# EEF1B Elongation factor 1-beta, Gallus gallus

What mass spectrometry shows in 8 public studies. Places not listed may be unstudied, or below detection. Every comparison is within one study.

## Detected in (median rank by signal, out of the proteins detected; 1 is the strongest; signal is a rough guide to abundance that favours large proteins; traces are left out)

midbrain — rank 120 of 5800 (1 study)
upper beak epithelium — rank 99 of 1500 (1 study)
DF-1 cells (Gallus gallus with Infectious bursal disease virus) — rank 150 of 2900 (1 study)
DT40 cells — rank 220 of 5100 (2 studies, 87 to 350)
DF-1 cells — rank 170 of 2800 (1 study)
egg tooth — rank 180 of 1400 (1 study)
skeletal muscle — rank 180 of 1000 (1 study)
liver — rank 330 of 1200 (1 study)
bursa of Fabricius (Gallus gallus with Reticuloendotheliosis virus) — rank 920 of 5600 (1 study)

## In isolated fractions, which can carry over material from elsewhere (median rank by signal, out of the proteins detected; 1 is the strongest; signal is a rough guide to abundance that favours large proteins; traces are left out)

pectoralis major muscle, sarcoplasmic reticulum — rank 400 of 1700 (1 study)